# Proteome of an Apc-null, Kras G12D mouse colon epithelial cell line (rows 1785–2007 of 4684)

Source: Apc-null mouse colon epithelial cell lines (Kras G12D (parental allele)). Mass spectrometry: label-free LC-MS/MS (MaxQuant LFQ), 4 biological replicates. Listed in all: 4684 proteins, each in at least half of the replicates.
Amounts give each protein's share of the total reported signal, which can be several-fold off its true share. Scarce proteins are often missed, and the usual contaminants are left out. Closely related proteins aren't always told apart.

Gene	Accession	Protein	Amount (ppm)
Endod1	Q8C522	Endonuclease domain-containing 1 protein	57
Exosc10	P56960	Exosome complex component 10	57
Cstf3	Q99LI7	Cleavage stimulation factor subunit 3	57
Cotl1	Q9CQI6	Coactosin-like protein	57
Lrrc58	Q3UGP9	Leucine-rich repeat-containing protein 58	57
Ndc1	Q8VCB1	Nucleoporin NDC1	57
Lpcat1	Q3TFD2	Lysophosphatidylcholine acyltransferase 1	56
Scrib	Q80U72	Protein scribble homolog	56
Smarcc2	Q6PDG5	SWI/SNF complex subunit SMARCC2	56
Krr1	Q8BGA5	KRR1 small subunit processome component homolog	56
Psme4	Q5SSW2	Proteasome activator complex subunit 4	56
Slain2	Q8CI08	SLAIN motif-containing protein 2	56
Dock11	A2AF47	Dedicator of cytokinesis protein 11	56
Ttc1	Q91Z38	Tetratricopeptide repeat protein 1	56
Kdm2a	P59997	Lysine-specific demethylase 2A	56
Ilk	O55222	Scaffold protein ILK	56
Ddx51	Q6P9R1	ATP-dependent RNA helicase DDX51	56
Mphosph10	Q810V0	U3 small nucleolar ribonucleoprotein protein MPP10	56
Gtf2f1	Q3THK3	General transcription factor IIF subunit 1	55
Rala	P63321	Ras-related protein Ral-A	55
Hpf1	Q8CFE2	Histone PARylation factor 1	55
Ndufa9	Q9DC69	NADH dehydrogenase [ubiquinone] 1 alpha subcomplex subunit 9, mitochondrial	55
Fth1	P09528	Ferritin heavy chain	55
Fhl3	Q9R059	Four and a half LIM domains protein 3	55
Galk1	Q9R0N0	Galactokinase	55
Cep170	Q6A065	Centrosomal protein of 170 kDa	55
Lin7c	O88952	Protein lin-7 homolog C	55
Bysl	O54825	Bystin	55
Capn5	O08688	Calpain-5	55
Cert1	Q9EQG9	Ceramide transfer protein	55
Rwdd1	Q9CQK7	RWD domain-containing protein 1	55
Chmp5	Q9D7S9	Charged multivesicular body protein 5	55
Utp14a	Q640M1	U3 small nucleolar RNA-associated protein 14 homolog A	55
Golga3	P55937	Golgin subfamily A member 3	55
Hgh1	Q8C3I8	Protein HGH1 homolog	55
Ddx54	Q8K4L0	ATP-dependent RNA helicase DDX54	54
Ada	P03958	Adenosine deaminase	54
Nosip	Q9D6T0	Nitric oxide synthase-interacting protein	54
Ndufaf2	Q59J78	NADH dehydrogenase [ubiquinone] 1 alpha subcomplex assembly factor 2	54
Washc2	Q6PGL7	WASH complex subunit 2	54
Ddx47	Q9CWX9	Probable ATP-dependent RNA helicase DDX47	54
Rnps1	Q99M28	RNA-binding protein with serine-rich domain 1	54
Parva	Q9EPC1	Alpha-parvin	54
Slc39a11	Q8BWY7	Zinc transporter ZIP11	54
Ddx24	Q9ESV0	ATP-dependent RNA helicase DDX24	54
Dst	Q91ZU6	Dystonin	54
Smarce1	O54941	SWI/SNF-related matrix-associated actin-dependent regulator of chromatin subfamily E member 1	54
Cdc16	Q8R349	Cell division cycle protein 16 homolog	54
Rrp1	P56183	Ribosomal RNA processing protein 1 homolog A	54
Dohh	Q99LN9	Deoxyhypusine hydroxylase	54
Plpbp	Q9Z2Y8	Pyridoxal phosphate homeostasis protein	54
Pck2	Q8BH04	Phosphoenolpyruvate carboxykinase [GTP], mitochondrial	54
Map2k4	P47809	Dual specificity mitogen-activated protein kinase kinase 4	54
Naxd	Q9CZ42	ATP-dependent (S)-NAD(P)H-hydrate dehydratase	54
Dennd4c	A6H8H2	DENN domain-containing protein 4C	54
Arhgef7	Q9ES28	Rho guanine nucleotide exchange factor 7	54
Gmfb	Q9CQI3	Glia maturation factor beta	54
Tbcd	Q8BYA0	Tubulin-specific chaperone D	54
Nob1	Q8BW10	RNA-binding protein NOB1	53
Srsf10	Q9R0U0	Serine/arginine-rich splicing factor 10	53
Hypk	Q9CR41	Huntingtin-interacting protein K	53
Slc25a13	Q9QXX4	Electrogenic aspartate/glutamate antiporter SLC25A13, mitochondrial	53
Arf5	P84084	ADP-ribosylation factor 5	53
Nudcd1	Q6PIP5	NudC domain-containing protein 1	53
Stam	P70297	Signal transducing adapter molecule 1	53
Tmx3	Q8BXZ1	Protein disulfide-isomerase TMX3	53
Cbx1	P83917	Chromobox protein homolog 1	53
Ptk2	P34152	Focal adhesion kinase 1	53
Sh3bgrl2	Q8BG73	SH3 domain-binding glutamic acid-rich-like protein 2	53
Tollip	Q9QZ06	Toll-interacting protein	53
Kri1	Q8VDQ9	Protein KRI1 homolog	53
Galnt3	P70419	Polypeptide N-acetylgalactosaminyltransferase 3	53
Man2a1	P27046	Alpha-mannosidase 2	53
Ythdf3	Q8BYK6	YTH domain-containing family protein 3	53
Ubxn7	Q6P5G6	UBX domain-containing protein 7	53
Fmnl1	Q9JL26	Formin-like protein 1	53
Ablim1	Q8K4G5	Actin-binding LIM protein 1	53
Rpia	P47968	Ribose-5-phosphate isomerase	53
Mark2	Q05512	Serine/threonine-protein kinase MARK2	53
Cyp20a1	Q8BKE6	Cytochrome P450 20A1	53
Trim33	Q99PP7	E3 ubiquitin-protein ligase TRIM33	53
Actr1b	Q8R5C5	Beta-centractin	52
Ahcyl1	Q80SW1	S-adenosylhomocysteine hydrolase-like protein 1	52
Snx27	Q3UHD6	Sorting nexin-27	52
Plod3	Q9R0E1	Multifunctional procollagen lysine hydroxylase and glycosyltransferase LH3	52
Spag7	Q7TNE3	Sperm-associated antigen 7	52
Atp6v0a1	Q9Z1G4	V-type proton ATPase 116 kDa subunit a 1	52
Akap1	O08715	A-kinase anchor protein 1, mitochondrial	52
Wdr46	Q9Z0H1	WD repeat-containing protein 46	52
Frg1	P97376	Protein FRG1	52
Rhog	P84096	Rho-related GTP-binding protein RhoG	52
Vbp1	P61759	Prefoldin subunit 3	52
Vps4b	P46467	Vacuolar protein sorting-associated protein 4B	52
Smpd4	Q6ZPR5	Sphingomyelin phosphodiesterase 4	52
Sec61b	Q9CQS8	Protein transport protein Sec61 subunit beta	52
Znf207	Q9JMD0	BUB3-interacting and GLEBS motif-containing protein ZNF207	52
Top2b	Q64511	DNA topoisomerase 2-beta	52
Gpc1	Q9QZF2	Glypican-1	52
Cab39	Q06138	Calcium-binding protein 39	52
Pkp1	P97350	Plakophilin-1	52
Ehbp1l1	Q99MS7	EH domain-binding protein 1-like protein 1	52
Fam83h	Q148V8	Protein FAM83H	51
Bid	P70444	BH3-interacting domain death agonist	51
Lpcat4	Q6NVG1	Lysophospholipid acyltransferase LPCAT4	51
Cyb5a	P56395	Cytochrome b5	51
Nvl	Q9DBY8	Nuclear valosin-containing protein-like	51
Ppp4r3a	Q6P2K6	Serine/threonine-protein phosphatase 4 regulatory subunit 3A	51
Ncapg2	Q6DFV1	Condensin-2 complex subunit G2	51
Mri1	Q9CQT1	Methylthioribose-1-phosphate isomerase	51
Micall2	Q3TN34	MICAL-like protein 2	51
Mprip	P97434	Myosin phosphatase Rho-interacting protein	51
Itsn2	Q9Z0R6	Intersectin-2	51
Ppm1a	P49443	Protein phosphatase 1A	51
Akap8	Q9DBR0	A-kinase anchor protein 8	51
Mfge8	P21956	Lactadherin	51
Cnot9	Q9JKY0	CCR4-NOT transcription complex subunit 9	51
Fundc2	Q9D6K8	FUN14 domain-containing protein 2	50
Asph	Q8BSY0	Aspartyl/asparaginyl beta-hydroxylase	50
Trim16	Q99PP9	Tripartite motif-containing protein 16	50
Rprd2	Q6NXI6	Regulation of nuclear pre-mRNA domain-containing protein 2	50
Ncstn	P57716	Nicastrin	50
Phldb2	Q8K1N2	Pleckstrin homology-like domain family B member 2	50
Mob4	Q6PEB6	MOB-like protein phocein	50
Sdcbp	O08992	Syntenin-1	50
Septin8	Q8CHH9	Septin-8	50
Anapc5	Q8BTZ4	Anaphase-promoting complex subunit 5	50
Cpsf3	Q9QXK7	Cleavage and polyadenylation specificity factor subunit 3	50
Ndufa10	Q99LC3	NADH dehydrogenase [ubiquinone] 1 alpha subcomplex subunit 10, mitochondrial	50
Ero1a	Q8R180	ERO1-like protein alpha	50
Add3	Q9QYB5	Gamma-adducin	49
Cc2d1b	Q8BRN9	Coiled-coil and C2 domain-containing protein 1B	49
Ndrg1	Q62433	Protein NDRG1	49
Herc4	Q6PAV2	Probable E3 ubiquitin-protein ligase HERC4	49
Sin3a	Q60520	Paired amphipathic helix protein Sin3a	49
Snrpf	P62307	Small nuclear ribonucleoprotein F	49
Sacm1l	Q9EP69	Phosphatidylinositol-3-phosphatase SAC1	49
Faf1	P54731	FAS-associated factor 1	49
Zbtb7b	Q64321	Zinc finger and BTB domain-containing protein 7B	49
Grhpr	Q91Z53	Glyoxylate reductase/hydroxypyruvate reductase	49
Commd3	Q63829	COMM domain-containing protein 3	49
Dcakd	Q8BHC4	Dephospho-CoA kinase domain-containing protein	49
Trmt6	Q8CE96	tRNA (adenine(58)-N(1))-methyltransferase non-catalytic subunit TRM6	49
Ndufv2	Q9D6J6	NADH dehydrogenase [ubiquinone] flavoprotein 2, mitochondrial	49
Rpl7l1	Q9D8M4	Large ribosomal subunit protein uL30-like 1	49
Apbb2	Q9DBR4	Amyloid beta precursor protein binding family B member 2	49
Nmd3	Q99L48	60S ribosomal export protein NMD3	49
Dhrs7b	Q99J47	Dehydrogenase/reductase SDR family member 7B	49
Pole	Q9WVF7	DNA polymerase epsilon catalytic subunit A	49
Tmem165	P52875	Putative divalent cation/proton antiporter TMEM165	49
Acaa2	Q8BWT1	3-ketoacyl-CoA thiolase, mitochondrial	49
Rab11b	P46638	Ras-related protein Rab-11B	49
Uck2	Q99PM9	Uridine-cytidine kinase 2	49
Clns1a	Q61189	Methylosome subunit pICln	49
Ltv1	Q6NSQ7	Protein LTV1 homolog	49
Ddx52	Q8K301	Probable ATP-dependent RNA helicase DDX52	49
Aco1	P28271	Cytoplasmic aconitate hydratase	49
Cnpy2	Q9QXT0	Protein canopy homolog 2	49
Rae1	Q8C570	mRNA export factor	49
Ptpn12	P35831	Tyrosine-protein phosphatase non-receptor type 12	49
Ncln	Q8VCM8	BOS complex subunit NCLN	49
Rrp7a	Q9D1C9	Ribosomal RNA-processing protein 7 homolog A	49
Ncor2	Q9WU42	Nuclear receptor corepressor 2	49
Rabggta	Q9JHK4	Geranylgeranyl transferase type-2 subunit alpha	48
Emg1	O35130	Ribosomal RNA small subunit methyltransferase NEP1	48
Lima1	Q9ERG0	LIM domain and actin-binding protein 1	48
Vamp3	P63024	Vesicle-associated membrane protein 3	48
Adam9	Q61072	Disintegrin and metalloproteinase domain-containing protein 9	48
Dpm1	O70152	Dolichol-phosphate mannosyltransferase subunit 1	48
Morf4l2	Q9R0Q4	Mortality factor 4-like protein 2	48
Tbc1d1	Q60949	TBC1 domain family member 1	48
Dbr1	Q923B1	Lariat debranching enzyme	48
Ubr5	Q80TP3	E3 ubiquitin-protein ligase UBR5	48
Pgpep1	Q9ESW8	Pyroglutamyl-peptidase 1	48
Ddi2	A2ADY9	Protein DDI1 homolog 2	48
Mccc1	Q99MR8	Methylcrotonoyl-CoA carboxylase subunit alpha, mitochondrial	48
Smtn	Q921U8	Smoothelin	48
Thada	A8C756	tRNA (32-2'-O)-methyltransferase regulator THADA	48
Lamc2	Q61092	Laminin subunit gamma-2	48
Ddx31	Q6NZQ2	ATP-dependent DNA helicase DDX31	47
Poldip2	Q91VA6	Polymerase delta-interacting protein 2	47
Tk1	P04184	Thymidine kinase, cytosolic	47
Nup43	P59235	Nucleoporin Nup43	47
Asl	Q91YI0	Argininosuccinate lyase	47
Yrdc	Q3U5F4	Threonylcarbamoyl-AMP synthase	47
Spag9	Q58A65	C-Jun-amino-terminal kinase-interacting protein 4	47
Xpot	Q9CRT8	Exportin-T	47
Paox	Q8C0L6	Peroxisomal N(1)-acetyl-spermine/spermidine oxidase	47
Ndufs3	Q9DCT2	NADH dehydrogenase [ubiquinone] iron-sulfur protein 3, mitochondrial	47
Pwp1	Q99LL5	Periodic tryptophan protein 1 homolog	47
Ints3	Q7TPD0	Integrator complex subunit 3	47
Nup37	Q9CWU9	Nucleoporin Nup37	47
Ppp1r7	Q3UM45	Protein phosphatase 1 regulatory subunit 7	47
Ddx3y	Q62095	ATP-dependent RNA helicase DDX3Y	47
Abcc1	O35379	Multidrug resistance-associated protein 1	47
Chlsn	Q9CXL3	Cholesin	46
Pak1ip1	Q9DCE5	p21-activated protein kinase-interacting protein 1	46
Pdzd8	B9EJ80	PDZ domain-containing protein 8	46
Nudt5	Q9JKX6	ADP-sugar pyrophosphatase	46
Wdr4	Q9EP82	tRNA (guanine-N(7)-)-methyltransferase non-catalytic subunit WDR4	46
Poglut2	Q9JHP7	Protein O-glucosyltransferase 2	46
Stag2	O35638	Cohesin subunit SA-2	46
Msmo1	Q9CRA4	Methylsterol monooxygenase 1	46
Cwc15	Q9JHS9	Spliceosome-associated protein CWC15 homolog	46
Mal2	Q8BI08	Protein MAL2	46
Sh3kbp1	Q8R550	SH3 domain-containing kinase-binding protein 1	46
Vamp8	O70404	Vesicle-associated membrane protein 8	46
Prpf38a	Q4FK66	Pre-mRNA-splicing factor 38A	46
Dynll1	P63168	Dynein light chain 1, cytoplasmic	46
Usp8	Q80U87	Ubiquitin carboxyl-terminal hydrolase 8	46
Apobr	Q8VBT6	Apolipoprotein B receptor	46
Atp6ap2	Q9CYN9	Renin receptor	45
Prps2	Q9CS42	Ribose-phosphate pyrophosphokinase 2	45
Otud7b	B2RUR8	OTU domain-containing protein 7B	45
Tbce	Q8CIV8	Tubulin-specific chaperone E	45
Coasy	Q9DBL7	Bifunctional coenzyme A synthase	45
Dusp3	Q9D7X3	Dual specificity protein phosphatase 3	45
Ptprk	P35822	Receptor-type tyrosine-protein phosphatase kappa	45
Cryz	P47199	Quinone oxidoreductase	45
Q91Z58	Q91Z58	Uncharacterized protein C6orf132 homolog	45
Chchd3	Q9CRB9	MICOS complex subunit Mic19	45
Chaf1b	Q9D0N7	Chromatin assembly factor 1 subunit B	45
Q9D937	Q9D937	Uncharacterized protein C11orf98 homolog	45
Cc2d1a	Q8K1A6	Coiled-coil and C2 domain-containing protein 1A	45